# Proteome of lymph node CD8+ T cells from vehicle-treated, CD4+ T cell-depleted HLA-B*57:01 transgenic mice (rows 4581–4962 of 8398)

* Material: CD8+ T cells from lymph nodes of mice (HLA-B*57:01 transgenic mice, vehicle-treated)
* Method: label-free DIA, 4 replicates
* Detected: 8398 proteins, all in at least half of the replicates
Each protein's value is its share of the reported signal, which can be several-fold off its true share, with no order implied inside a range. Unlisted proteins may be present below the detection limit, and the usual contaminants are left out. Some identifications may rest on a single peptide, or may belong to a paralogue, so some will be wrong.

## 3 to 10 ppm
Mitochondrial potassium channel ATP-binding subunit (Abcb8) [Q9CXJ4]; Lysosomal cobalamin transporter ABCD4 (Abcd4) [O89016]; Monoacylglycerol lipase ABHD6 (Abhd6) [Q8R2Y0]; 1-aminocyclopropane-1-carboxylate synthase-like protein 1 (Accs) [A2AIG8]; Disintegrin and metalloproteinase domain-containing protein 9 (Adam9) [Q61072]; 1-acyl-sn-glycerol-3-phosphate acyltransferase beta (Agpat2) [Q8K3K7]; 1-acyl-sn-glycerol-3-phosphate acyltransferase epsilon (Agpat5) [Q9D1E8]; A-kinase anchor protein 10, mitochondrial (Akap10) [O88845]; Succinate-semialdehyde dehydrogenase, mitochondrial (Aldh5a1) [Q8BWF0].
Dolichyl pyrophosphate Glc1Man9GlcNAc2 alpha-1,3-glucosyltransferase (Alg8) [Q6P8H8]; Alpha-ketoglutarate-dependent dioxygenase alkB homolog 4 (Alkbh4) [Q9D8F1]; E3 ubiquitin-protein ligase AMFR (Amfr) [Q9R049]; Anaphase-promoting complex subunit 13 (Anapc13) [Q8R034]; ADP-ribosylation factor GTPase-activating protein 3 (Arfgap3) [Q9D8S3]; ADP-ribosylation factor-related protein 1 (Arfrp1) [Q8BXL7]; Rho GTPase-activating protein 5 (Arhgap5) [P97393]; ADP-ribosylation factor-like protein 6-interacting protein 4 (Arl6ip4) [Q9JM93]; Sarcoplasmic/endoplasmic reticulum calcium ATPase regulator ARLN (Arln) [Q99M08].
Atlastin-2 (Atl2) [Q6PA06]; Beta-1,4-galactosyltransferase 1 (B4galt1) [P15535]; Bcl2-associated agonist of cell death (Bad) [Q61337]; BAR/IMD domain-containing adapter protein 2 (Baiap2) [Q8BKX1]; HMG box transcription factor BBX (Bbx) [Q8VBW5]; B-cell lymphoma 3 protein homolog (Bcl3) [Q9Z2F6]; BET1 homolog (Bet1) [O35623]; Protein bicaudal D homolog 2 (Bicd2) [Q921C5]; Golgi-resident adenosine 3',5'-bisphosphate 3'-phosphatase (Bpnt2) [Q80V26].
BRCA1-associated protein (Brap) [Q99MP8]; Bromodomain-containing protein 8 (Brd8) [Q8R3B7]; Bromodomain and WD repeat-containing protein 1 (Brwd1) [Q921C3]; Protein BTG1 (Btg1) [P62325]; Complement C4-B (C4b) [P01029]; Caspase activity and apoptosis inhibitor 1 (Caap1) [Q8VDY9]; CDK2-associated and cullin domain-containing protein 1 (Cacul1) [Q8R0X2]; Calcium homeostasis modulator protein 6 (Calhm6) [Q8C9E8]; Calpain-15 (Capn15) [Q9JLG8].
Calsequestrin-1 (Casq1) [O09165]; Coiled-coil domain-containing protein 137 (Ccdc137) [Q8R0K4]; Coiled-coil domain-containing protein 43 (Ccdc43) [Q9CR29]; Coiled-coil domain-containing protein 50 (Ccdc50) [Q810U5]; Coiled-coil domain-containing protein 91 (Ccdc91) [Q9D8L5]; Cyclin-L2 (Ccnl2) [Q9JJA7]; Complement decay-accelerating factor, GPI-anchored (Cd55) [Q61475]; T-lymphocyte activation antigen CD86 (Cd86) [P42082]; Cell division cycle protein 27 homolog (Cdc27) [A2A6Q5].
Centrosomal protein of 120 kDa (Cep120) [Q7TSG1]; Ceramide synthase 5 (Cers5) [Q9D6K9]; Cofilin-2 (Cfl2) [P45591]; Small ribosomal subunit protein mS37 (Chchd1) [Q9CQA6]; Charged multivesicular body protein 3 (Chmp3) [Q9CQ10]; Chondroitin sulfate synthase 1 (Chsy1) [Q6ZQ11]; Inhibitor of nuclear factor kappa-B kinase subunit alpha (Chuk) [Q60680]; Calcium and integrin-binding protein 1 (Cib1) [Q9Z0F4]; H(+)/Cl(-) exchange transporter 7 (Clcn7) [O70496].
Putative lipid scramblase CLPTM1 (Clptm1) [Q8VBZ3]; Conserved oligomeric Golgi complex subunit 1 (Cog1) [Q9Z160]; Conserved oligomeric Golgi complex subunit 6 (Cog6) [Q8R3I3]; Collagen alpha-2(I) chain (Col1a2) [Q01149]; COMM domain-containing protein 1 (Commd1) [Q8K4M5]; Catechol O-methyltransferase domain-containing protein 1 (Comtd1) [Q8BIG7]; 2-methoxy-6-polyprenyl-1,4-benzoquinol methylase, mitochondrial (Coq5) [Q9CXI0]; Atypical kinase COQ8B, mitochondrial (Coq8b) [Q566J8]; Cytochrome c oxidase assembly protein COX18, mitochondrial (Cox18) [Q8VC74].
CREB3 regulatory factor (Crebrf) [Q8CDG5]; Protein disulfide isomerase Creld2 (Creld2) [Q9CYA0]; CREB-regulated transcription coactivator 3 (Crtc3) [Q91X84]; Casein kinase I isoform gamma-3 (Csnk1g3) [Q8C4X2]; Carboxy-terminal domain RNA polymerase II polypeptide A small phosphatase 1 (Ctdsp1) [P58466]; Protein CTLA-2-alpha (Ctla2a) [P12399]; Uncharacterized protein C6orf47 homolog (D17h6s53e) [Q9Z1R4]; Leydig cell tumor 10 kDa protein homolog (D8Ertd738e) [Q8R1F0]; Death-associated protein kinase 3 (Dapk3) [O54784].
Triacylglycerol hydrolase DDHD2 (Ddhd2) [Q80Y98]; Deformed epidermal autoregulatory factor 1 homolog (Deaf1) [Q9Z1T5]; DENN domain-containing protein 11 (Dennd11) [Q3UHG7]; Dihydroorotate dehydrogenase (quinone), mitochondrial (Dhodh) [O35435]; DIS3-like exonuclease 1 (Dis3l) [Q8C0S1]; DmX-like protein 1 (Dmxl1) [Q6PNC0]; Protein C-mannosyl-transferase DPY19L1 (Dpy19l1) [A6X919]; D-aminoacyl-tRNA deacylase 2 (Dtd2) [Q8BHA3]; Deoxyuridine 5'-triphosphate nucleotidohydrolase (Dut) [Q9CQ43].
Dynein light chain Tctex-type 3 (Dynlt3) [P56387]; Protein ecdysoneless homolog (Ecd) [Q9CS74]; Early endosome antigen 1 (Eea1) [Q8BL66]; Peroxisomal bifunctional enzyme (Ehhadh) [Q9DBM2]; Eukaryotic translation initiation factor 1A (Eif1a) [Q60872]; Interferon-induced, double-stranded RNA-activated protein kinase (Eif2ak2) [Q03963]; ELMO domain-containing protein 2 (Elmod2) [Q8BGF6]; BRCA2-interacting transcriptional repressor EMSY (Emsy) [Q8BMB0]; Endonuclease V (Endov) [Q8C9A2].
EGF domain-specific O-linked N-acetylglucosamine transferase (Eogt) [Q8BYW9]; Splicing factor ESS-2 homolog (Ess2) [O70279]; Exocyst complex component 6 (Exoc6) [Q8R313]; Exostosin-like 3 (Extl3) [Q9WVL6]; Coagulation factor XIII A chain (F13a1) [Q8BH61]; 40-kDa huntingtin-associated protein (F8a1) [Q00558]; Oxaloacetate tautomerase Fahd2a, mitochondrial (Fahd2a) [Q3TC72]; Protein FAM118B (Fam118b) [Q8C569]; Protein FAM91A1 (Fam91a1) [Q3UVG3].
Probable fibrosin-1 (Fbrs) [Q8R089]; F-box only protein 3 (Fbxo3) [Q9DC63]; F-box only protein 7 (Fbxo7) [Q3U7U3]; Fibrinogen alpha chain (Fga) [E9PV24]; Fibrinogen gamma chain (Fgg) [Q8VCM7]; Ketosamine-3-kinase (Fn3krp) [Q8K274]; Forkhead box protein K2 (Foxk2) [Q3UCQ1]; N-acetylgalactosamine-6-sulfatase (Galns) [Q571E4]; Gigaxonin (Gan) [Q8CA72].
2-amino-3-ketobutyrate coenzyme A ligase, mitochondrial (Gcat) [O88986]; GRIP and coiled-coil domain-containing protein 2 (Gcc2) [Q8CHG3]; Ganglioside-induced differentiation-associated protein 2 (Gdap2) [Q9DBL2]; Gem-associated protein 5 (Gemin5) [Q8BX17]; ADP-ribosylation factor-binding protein GGA3 (Gga3) [Q8BMI3]; Glioma pathogenesis-related protein 1 (Glipr1) [Q9CWG1]; N-acetylglucosamine-1-phosphotransferase subunit gamma (Gnptg) [Q6S5C2]; Golgin subfamily A member 7 (Golga7) [Q91W53]; Golgi SNAP receptor complex member 2 (Gosr2) [O35166].
GPALPP motifs-containing protein 1 (Gpalpp1) [Q69ZC8]; G patch domain-containing protein 4 (Gpatch4) [Q3TFK5]; G-protein coupled receptor 183 (Gpr183) [Q3U6B2]; Maleylacetoacetate isomerase (Gstz1) [Q9WVL0]; General transcription factor IIH subunit 5 (Gtf2h5) [Q8K2X8]; HAUS augmin-like complex subunit 3 (Haus3) [Q8QZX2]; HBS1-like protein (Hbs1l) [Q69ZS7]; Polyamine deacetylase HDAC10 (Hdac10) [Q6P3E7]; Histone deacetylase 5 (Hdac5) [Q9Z2V6].
Histone H4 transcription factor (Hinfp) [Q8K1K9]; Biotin--protein ligase (Hlcs) [Q920N2]; BLOC-2 complex member HPS3 (Hps3) [Q91VB4]; HCLS1-binding protein 3 (Hs1bp3) [Q3TC93]; Inducible T-cell costimulator (Icos) [Q9WVS0]; Zinc finger protein Helios (Ikzf2) [P81183]; Zinc finger protein Pegasus (Ikzf5) [Q8BU00]; Interleukin-2 receptor subunit beta (Il2rb) [P16297]; Inositol monophosphatase 2 (Impa2) [Q91UZ5].
Inhibitor of growth protein 3 (Ing3) [Q8VEK6]; Inhibitor of growth protein 4 (Ing4) [Q8C0D7]; Importin-13 (Ipo13) [Q8K0C1]; Interferon regulatory factor 6 (Irf6) [P97431]; Iron-sulfur cluster assembly 1 homolog, mitochondrial (Isca1) [Q9D924]; Integrin beta-1-binding protein 1 (Itgb1bp1) [O35671]; Inositol-tetrakisphosphate 1-kinase (Itpk1) [Q8BYN3]; Protein ITPRID2 (Itprid2) [Q922B9]; Bifunctional peptidase and (3S)-lysyl hydroxylase Jmjd7 (Jmjd7) [P0C872].
Protein JTB (Jtb) [O88824]; Kelch repeat and BTB domain-containing protein 2 (Kbtbd2) [G3X9X1]; Lysine-specific demethylase 3A (Kdm3a) [Q6PCM1]; Lysine-specific demethylase 7A (Kdm7a) [Q3UWM4]; Protein KHNYN (Khnyn) [Q80U38]; Kinesin light chain 2 (Klc2) [O88448]; Krueppel-like factor 2 (Klf2) [Q60843]; Kelch-like protein 25 (Klhl25) [Q8R2P1]; Kelch-like protein 6 (Klhl6) [Q6V595].
Kelch-like protein 9 (Klhl9) [Q6ZPT1]; Histone-lysine N-methyltransferase 2A (Kmt2a) [P55200]; Inactive histone-lysine N-methyltransferase 2E (Kmt2e) [Q3UG20]; Histone-lysine N-methyltransferase KMT5C (Kmt5c) [Q6Q783]; Ladinin-1 (Lad1) [P57016]; Lymphocyte transmembrane adapter 1 (Lax1) [Q8BHB3]; Lymphoid enhancer-binding factor 1 (Lef1) [P27782]; Leukocyte receptor cluster member 1 homolog (Leng1) [Q9DB98]; Lethal(2) giant larvae protein homolog 1 (Llgl1) [Q80Y17].
LIM domain transcription factor LMO4 (Lmo4) [P61969]; Lon protease homolog 2, peroxisomal (Lonp2) [Q9DBN5]; Lipoma-preferred partner homolog (Lpp) [Q8BFW7]; Ligand-dependent nuclear receptor-interacting factor 1 (Lrif1) [Q8CDD9]; Leucine-rich repeat-containing protein 20 (Lrrc20) [Q8CI70]; Leucine-rich repeat-containing protein 57 (Lrrc57) [Q9D1G5]; U6 snRNA-associated Sm-like protein LSm6 (Lsm6) [P62313]; LysM and putative peptidoglycan-binding domain-containing protein 2 (Lysmd2) [Q9D7V2]; Leucine-zipper-like transcriptional regulator 1 (Lztr1) [Q9CQ33].
Core histone macro-H2A.2 (Macroh2a2) [Q8CCK0]; Transcription factor MafG (Mafg) [O54790]; Endoplasmic reticulum mannosyl-oligosaccharide 1,2-alpha-mannosidase (Man1b1) [A2AJ15]; Mitogen-activated protein kinase kinase kinase 4 (Map3k4) [O08648]; Microtubule-associated serine/threonine-protein kinase 3 (Mast3) [Q3U214]; MBT domain-containing protein 1 (Mbtd1) [Q6P5G3]; Mapk-regulated corepressor-interacting protein 1 (Mcrip1) [Q3UGS4]; Mediator of RNA polymerase II transcription subunit 21 (Med21) [Q9CQ39]; Mediator of RNA polymerase II transcription subunit 8 (Med8) [Q9D7W5].
Mitofusin-1 (Mfn1) [Q811U4]; Lysosomal dipeptide transporter MFSD1 (Mfsd1) [Q9DC37]; Major facilitator superfamily domain-containing protein 6 (Mfsd6) [Q8CBH5]; Alpha-1,3-mannosyl-glycoprotein 2-beta-N-acetylglucosaminyltransferase (Mgat1) [P27808]; Alpha-1,6-mannosyl-glycoprotein 2-beta-N-acetylglucosaminyltransferase (Mgat2) [Q921V5]; Microsomal glutathione S-transferase 1 (Mgst1) [Q91VS7]; Misshapen-like kinase 1 (Mink1) [Q9JM52]; Target of rapamycin complex subunit LST8 (Mlst8) [Q9DCJ1]; Protein MMS22-like (Mms22l) [B1AUR6].
DNA-3-methyladenine glycosylase (Mpg) [Q04841]; M-phase-specific PLK1-interacting protein (Mplkip) [Q9D011]; Large ribosomal subunit protein bL33m (Mrpl33) [Q9CQP0]; Large ribosomal subunit protein uL4m (Mrpl4) [Q9DCU6]; Small ribosomal subunit protein bS6m (Mrps6) [P58064]; B-lymphocyte antigen CD20 (Ms4a1) [P19437]; MSL complex subunit 3 (Msl3) [Q9WVG9]; Transcription termination factor 2, mitochondrial (Mterf2) [Q8BKY8]; Mitochondrial ribosome-associated GTPase 1 (Mtg1) [Q8R2R6].
Myotubularin-related protein 12 (Mtmr12) [Q80TA6]; Mitochondrial translation release factor in rescue (Mtrfr) [Q80VP5]; Myoneurin (Mynn) [Q99MD8]; Marginal zone B- and B1-cell-specific protein (Mzb1) [Q9D8I1]; Mitotic-spindle organizing protein 1 (Mzt1) [Q8BUR9]; NEDD4-binding protein 2-like 2 (N4bp2l2) [Q8JZS6]; N-alpha-acetyltransferase 16, NatA auxiliary subunit (Naa16) [Q9DBB4]; NGFI-A-binding protein 1 (Nab1) [Q61122]; NAD kinase (Nadk) [P58058].
N-acetylglucosamine-1-phosphodiester alpha-N-acetylglucosaminidase (Nagpa) [Q8BJ48]; Gamma-soluble NSF attachment protein (Napg) [Q9CWZ7]; Condensin complex subunit 1 (Ncapd2) [Q8K2Z4]; Arginine-hydroxylase NDUFAF5, mitochondrial (Ndufaf5) [A2APY7]; Adaptin ear-binding coat-associated protein 1 (Necap1) [Q9CR95]; Negative elongation factor E (Nelfe) [P19426]; NF-kappa-B inhibitor-interacting Ras-like protein 2 (Nkiras2) [Q9CR56]; Ribosome biogenesis protein NOP53 (Nop53) [Q8BK35]; Neuroplastin (Nptn) [P97300].
Nuclear receptor-binding protein (Nrbp1) [Q99J45]; Nuclear exosome regulator NRDE2 (Nrde2) [Q80XC6]; Nuclear speckle splicing regulatory protein 1 (Nsrp1) [Q5NCR9]; Nuclear ubiquitous casein and cyclin-dependent kinase substrate 1 (Nucks1) [Q80XU3]; Nucleoredoxin (Nxn) [P97346]; ORC ubiquitin ligase 1 (Obi1) [Q8K2Y0]; Origin recognition complex subunit 1 (Orc1) [Q9Z1N2]; Origin recognition complex subunit 2 (Orc2) [Q60862]; Origin recognition complex subunit 3 (Orc3) [Q9JK30].
Protein OS-9 (Os9) [Q8K2C7]; Ig delta chain C region secreted form (P01881); Polyadenylate-binding protein-interacting protein 2B (Paip2b) [Q91W45]; Pantothenate kinase 3 (Pank3) [Q8R2W9]; Protein mono-ADP-ribosyltransferase PARP12 (Parp12) [Q8BZ20]; PC-esterase domain-containing protein 1B (Pced1b) [Q8BGX1]; Protein-L-isoaspartate O-methyltransferase domain-containing protein 2 (Pcmtd2) [Q8BHD8]; Programmed cell death protein 2 (Pdcd2) [P46718]; Pyruvate dehydrogenase protein X component, mitochondrial (Pdhx) [Q8BKZ9].
PDZ and LIM domain protein 7 (Pdlim7) [Q3TJD7]; Protein PET117 homolog, mitochondrial (Pet117) [P0DJF2]; ATP-dependent 6-phosphofructokinase, muscle type (Pfkm) [P47857]; Phagosome assembly factor 1 (Phaf1) [Q922R1]; Type 1 phosphatidylinositol 4,5-bisphosphate 4-phosphatase (Pip4p1) [Q3TWL2]; Phosphatidylserine decarboxylase proenzyme, mitochondrial (Pisd) [Q8BSF4]; Pleckstrin homology domain-containing family A member 1 (Plekha1) [Q8BUL6]; Pleckstrin homology domain-containing family G member 2 (Plekhg2) [Q6KAU7]; Polyisoprenoid diphosphate/phosphate phosphohydrolase PLPP6 (Plpp6) [Q9D4F2].
Phospholipid scramblase 3 (Plscr3) [Q9JIZ9]; Phosphomevalonate kinase (Pmvk) [Q9D1G2]; DNA-directed RNA polymerase III subunit RPC6 (Polr3f) [Q921X6]; Protein phosphatase 1D (Ppm1d) [Q9QZ67]; Proteoglycan 3 (Prg3) [Q9JL95]; Proline dehydrogenase 1, mitochondrial (Prodh) [Q9WU79]; Ribose-phosphate pyrophosphokinase 2 (Prps2) [Q9CS42]; Proteasome activator complex subunit 4 (Psme4) [Q5SSW2]; Pentatricopeptide repeat-containing protein 1, mitochondrial (Ptcd1) [Q8C2E4].
Paxillin (Pxn) [Q8VI36]; Pregnancy zone protein (Pzp) [Q61838]; Uncharacterized protein C9orf40 homolog (Q8VCE4); Ashwin (Q922M7); UPF0449 protein C19orf25 homolog (Q9D7E4); E3 ubiquitin-protein ligase RAD18 (Rad18) [Q9QXK2]; Cell cycle checkpoint control protein RAD9A (Rad9a) [Q9Z0F6]; Ran-binding protein 10 (Ranbp10) [Q6VN19]; Rap guanine nucleotide exchange factor 2 (Rapgef2) [Q8CHG7].
RB1-inducible coiled-coil protein 1 (Rb1cc1) [Q9ESK9]; Retinol-binding protein 4 (Rbp4) [Q00724]; Retinol dehydrogenase 13 (Rdh13) [Q8CEE7]; Regulator of G-protein signaling 19 (Rgs19) [Q9CX84]; Ras and Rab interactor-like protein (Rinl) [Q80UW3]; Regulator of MON1-CCZ1 complex (Rmc1) [Q8VC42]; E3 ubiquitin-protein ligase RNF115 (Rnf115) [Q9D0C1]; E3 ubiquitin-protein ligase RNF167 (Rnf167) [Q91XF4]; E3 ubiquitin-protein ligase RNF25 (Rnf25) [Q9QZR0].
Ribonuclease P protein subunit p25-like protein (Rpp25l) [Q99JH1]; Small ribosomal subunit protein uS14 (Rps29) [P62274]; Ribonucleoside-diphosphate reductase subunit M2 B (Rrm2b) [Q6PEE3]; Ribosomal RNA-processing protein 8 (Rrp8) [Q9DB85]; RUS family member 1 (Rusf1) [Q91W34]; Serine protease inhibitor A3K (Serpina3k) [P07759]; Sestrin-3 (Sesn3) [Q9CYP7]; Histone-lysine N-methyltransferase SETD1B (Setd1b) [Q8CFT2]; Endophilin-B1 (Sh3glb1) [Q9JK48].
Sedoheptulokinase (Shpk) [Q9D5J6]; Sialate O-acetylesterase (Siae) [P70665]; Signal-induced proliferation-associated 1-like protein 1 (Sipa1l1) [Q8C0T5]; NAD-dependent protein deacetylase sirtuin-1 (Sirt1) [Q923E4]; Neutral amino acid transporter B(0) (Slc1a5) [P51912]; Solute carrier family 25 member 35 (Slc25a35) [Q5SWT3]; Acetyl-coenzyme A transporter 1 (Slc33a1) [Q99J27]; Solute carrier family 38 member 10 (Slc38a10) [Q5I012]; Large neutral amino acids transporter small subunit 1 (Slc7a5) [Q9Z127].
Schlafen family member 8 (Slfn8) [B1ARD8]; Telomerase-binding protein EST1A (Smg6) [P61406]; Small integral membrane protein 12 (Smim12) [Q78RX3]; Single-strand selective monofunctional uracil DNA glycosylase (Smug1) [Q6P5C5]; Sorting nexin-14 (Snx14) [Q8BHY8]; Sorting nexin-15 (Snx15) [Q91WE1]; Msx2-interacting protein (Spen) [Q62504]; SPRY domain-containing protein 4 (Spryd4) [Q91WK1]; SLIT-ROBO Rho GTPase-activating protein 2 (Srgap2) [Q91Z67].
Signal transducing adapter molecule 1 (Stam) [P70297]; STAM-binding protein (Stambp) [Q9CQ26]; Serine/threonine-protein kinase 11-interacting protein (Stk11ip) [Q3TAA7]; Spermatid perinuclear RNA-binding protein (Strbp) [Q91WM1]; Syntaxin-18 (Stx18) [Q8VDS8]; Syntaxin-2 (Stx2) [Q00262]; Transcription factor SPT20 homolog (Supt20h) [Q7TT00]; Synergin gamma (Synrg) [Q5SV85]; TGF-beta-activated kinase 1 and MAP3K7-binding protein 1 (Tab1) [Q8CF89].
Transcription initiation factor TFIID subunit 11 (Taf11) [Q99JX1]; TATA box-binding protein-associated factor RNA polymerase I subunit B (Taf1b) [P97358]; Transcription initiation factor TFIID subunit 9B (Taf9b) [Q6NZA9]; Serine/threonine-protein kinase TAO2 (Taok2) [Q6ZQ29]; TBC1 domain family member 2A (Tbc1d2) [B1AVH7]; Tudor domain-containing protein 3 (Tdrd3) [Q91W18]; Dimethyladenosine transferase 1, mitochondrial (Tfb1m) [Q8JZM0]; Transcription factor EB (Tfeb) [Q9R210]; TGF-beta receptor type-2 (Tgfbr2) [Q62312].
Threonine synthase-like 1 (Thnsl1) [Q8BH55]; Cytotoxic granule associated RNA binding protein TIA1 (Tia1) [P52912]; Serine/threonine-protein kinase tousled-like 2 (Tlk2) [O55047]; Delta(14)-sterol reductase TM7SF2 (Tm7sf2) [Q71KT5]; Transmembrane protein 168 (Tmem168) [Q91VX9]; Protein O-mannosyl-transferase TMEM260 (Tmem260) [Q8BMD6]; Transmembrane protein 41A (Tmem41a) [Q9D8U2]; Mechanosensitive cation channel TMEM63A (Tmem63a) [Q91YT8]; Transmembrane protein 71 (Tmem71) [Q149F5].
TNFAIP3-interacting protein 1 (Tnip1) [Q9WUU8]; Activated CDC42 kinase 1 (Tnk2) [O54967]; 182 kDa tankyrase-1-binding protein (Tnks1bp1) [P58871]; Trinucleotide repeat-containing gene 6C protein (Tnrc6c) [Q3UHC0]; Mitochondrial import receptor subunit TOM40B (Tomm40l) [Q9CZR3]; Tropomyosin beta chain (Tpm2) [P58774]; Trafficking protein particle complex subunit 14 (Trappc14) [Q3UTZ3]; Three-prime repair exonuclease 1 (Trex1) [Q91XB0]; Transcription intermediary factor 1-alpha (Trim24) [Q64127].
E3 ubiquitin/ISG15 ligase TRIM25 (Trim25) [Q61510]; Tripartite motif-containing protein 26 (Trim26) [Q99PN3]; Tripartite motif-containing protein 3 (Trim3) [Q9R1R2]; E3 ubiquitin-protein ligase TRIM32 (Trim32) [Q8CH72]; tRNA methyltransferase 10 homolog A (Trmt10a) [Q8C1Z8]; tRNA selenocysteine 1-associated protein 1 (Trnau1ap) [Q80VC6]; Hamartin (Tsc1) [Q9EP53]; Tuberin (Tsc2) [Q61037]; Tetratricopeptide repeat protein 7A (Ttc7a) [Q8BGB2].
Gamma-tubulin complex component 6 (Tubgcp6) [G5E8P0]; Twinkle mtDNA helicase (Twnk) [Q8CIW5]; S-adenosyl-L-methionine-dependent tRNA 4-demethylwyosine synthase TYW1 (Tyw1) [Q8BJM7]; tRNA wybutosine-synthesizing protein 5 (Tyw5) [A2RSX7]; (E3-independent) E2 ubiquitin-conjugating enzyme UBE2O (Ube2o) [Q6ZPJ3]; Ubiquitin-protein ligase E3C (Ube3c) [Q80U95]; Uridine-cytidine kinase 2 (Uck2) [Q99PM9]; E3 ubiquitin-protein ligase UHRF2 (Uhrf2) [Q7TMI3]; BRCA1-A complex subunit RAP80 (Uimc1) [Q5U5Q9].
Serine/threonine-protein kinase ULK3 (Ulk3) [Q3U3Q1]; Uracil-DNA glycosylase (Ung) [P97931]; RING finger protein unkempt homolog (Unk) [Q8BL48]; Ubiquinol-cytochrome c reductase complex assembly factor 4 (Uqcc4) [Q6RUT7]; Uroporphyrinogen-III synthase (Uros) [P51163]; U6 snRNA phosphodiesterase 1 (Usb1) [Q91W78]; Ubiquitin carboxyl-terminal hydrolase 11 (Usp11) [Q99K46]; Ubiquitin carboxyl-terminal hydrolase 16 (Usp16) [Q99LG0]; Protein UXT (Uxt) [Q9WTZ0].
Vitamin K epoxide reductase complex subunit 1-like protein 1 (Vkorc1l1) [Q6TEK5]; Vacuolar protein sorting-associated protein 45 (Vps45) [P97390]; Vacuolar protein sorting-associated protein 51 homolog (Vps51) [Q3UVL4]; von Willebrand factor A domain-containing protein 3A (Vwa3a) [Q3UVV9]; WD repeat and HMG-box DNA-binding protein 1 (Wdhd1) [P59328]; WD repeat domain phosphoinositide-interacting protein 4 (Wdr45) [Q91VM3]; WD repeat domain phosphoinositide-interacting protein 2 (Wipi2) [Q80W47]; WW domain-containing oxidoreductase (Wwox) [Q91WL8]; DNA repair protein complementing XP-A cells homolog (Xpa) [Q64267].
Xylosyltransferase 1 (Xylt1) [Q811B1]; YY1-associated factor 2 (Yaf2) [Q99LW6]; Protein yippee-like 5 (Ypel5) [P62700]; Zinc finger and BTB domain-containing protein 1 (Zbtb1) [Q91VL9]; Zinc finger and BTB domain-containing protein 44 (Zbtb44) [Q8R0A2]; Zinc finger CCHC-type and RNA-binding motif-containing protein 1 (Zcrb1) [Q9CZ96]; Zinc finger X-chromosomal protein (Zfx) [P17012]; Zinc finger MYM-type protein 4 (Zmym4) [A2A791]; Zinc finger protein 280C (Znf280c) [Q6P3Y5].
Zinc finger protein 280D (Znf280d) [Q68FE8]; Zinc finger protein 48 (Znf48) [Q3US17]; Zinc finger protein 592 (Znf592) [Q8BHZ4]; Box C/D snoRNA protein 1 (Znhit6) [Q3UFB2].